== ANXA6 – Annexin in Sus scrofa ==

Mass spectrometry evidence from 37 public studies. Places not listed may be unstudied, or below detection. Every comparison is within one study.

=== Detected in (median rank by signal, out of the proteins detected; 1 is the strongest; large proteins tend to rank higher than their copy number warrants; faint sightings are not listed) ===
anterior pituitary cells	#15 of 6400 (1 study)
endometrium	#33 of 5100 (1 study)
left atrium	#73 of 5200 (1 study)
granulosa cells	#63 of 3700 (2 studies, 46 to 80)
peripheral blood mononuclear cells	#56 of 2800 (1 study)
longissimus dorsi muscle	#77 of 5100 (1 study)
right atrium	#85 of 5200 (1 study)
small intestine submucosa	#47 of 1300 (1 study)
cerebral cortex	#96 of 4600 (1 study)
caudate nucleus	#100 of 5100 (1 study)
lung	#100 of 4600 (1 study)
airway leukocytes	#77 of 2400 (1 study)
right ventricle	#120 of 5000 (1 study)
lung	#120 of 4200 (2 studies, 90 to 140)
left ventricle	#120 of 5000 (1 study)
artery	#83 of 2100 (1 study)
cecum	#130 of 3500 (1 study)
lung upper lobe	#130 of 2900 (1 study)
lung lower lobe	#140 of 3200 (1 study)
vocal fold	#96 of 1600 (1 study)
IPEC-J2 cells (Sus scrofa with Salmonella enterica)	#120 of 2100 (1 study)
liver	#170 of 3700 (2 studies, 160 to 180)
breast	#140 of 2200 (1 study)
jejunum (Sus scrofa domesticus with Porcine epidemic diarrhea virus)	#110 of 1300 (1 study)
fermented sausage (Sus scrofa with Lactococcus lactis)	#130 of 1900 (1 study)
jejunum	#110 of 1300 (1 study)
proximal colon	#180 of 3500 (1 study)
IPEC-J2 cells	#150 of 2000 (1 study)
heart left ventricle	#190 of 2400 (2 studies, 150 to 220)
pancreatic ductal organoids	#360 of 8300 (1 study)
heart	#150 of 1400 (1 study)
skeletal muscle	#200 of 1900 (2 studies, 110 to 290)
pancreas	#520 of 6500 (2 studies, 260 to 780)
heart	#360 of 2400 (1 study)
kidney	#440 of 3300 (1 study)
jejunum	#450 of 3500 (1 study)
distal colon	#470 of 3200 (1 study)
articular cartilage	#210 of 520 (1 study)
skeletal muscle	#300 of 780 (1 study)
stomach fundus	#590 of 2400 (1 study)
ileum	#760 of 3300 (1 study)
stomach pylorus	#740 of 3000 (1 study)
duodenum	#840 of 3500 (1 study)

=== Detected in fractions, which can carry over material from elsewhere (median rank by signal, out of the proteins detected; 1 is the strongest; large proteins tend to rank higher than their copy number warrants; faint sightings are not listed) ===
gastric parietal cells, stimulation-associated vesicles	#31 of 2400 (1 study)
gastric parietal cells, tubulovesicles	#33 of 2400 (1 study)
artery, decellularized extracellular matrix	#75 of 2400 (1 study)
breast, decellularized extracellular matrix	#92 of 1300 (1 study)
liver, microsomes	#110 of 1600 (1 study)
liver, microsomes	#120 of 1800 (1 study)
liver, cytosol	#150 of 1300 (1 study)
seminal plasma, extracellular vesicles	#240 of 1700 (3 studies, 190 to 260)
kidney, cytosol	#280 of 1600 (1 study)